**Ube2j2 (Protein Ube2j2) in Rattus norvegicus**

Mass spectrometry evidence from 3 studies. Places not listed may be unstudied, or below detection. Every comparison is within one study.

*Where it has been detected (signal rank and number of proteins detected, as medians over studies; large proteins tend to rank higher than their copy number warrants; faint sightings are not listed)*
* heart | rank 4700 of 6700 (1 study)

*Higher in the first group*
* bile acid diet (1% w/w, 10 days) vs control diet — colonic epithelial cells isolated from male Wistar Munich rats — 1.3x (n=5)

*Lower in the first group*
* 3 days of differentiation vs undifferentiated myoblasts — membrane-enriched fraction of rat L6 myoblast cell line differentiated into myotubes — 1.3x (n=3)
* 7-day myotubes vs undifferentiated myoblasts — membrane-enriched fraction of rat L6 myoblast cell line differentiated into myotubes — 1.6x (n=3)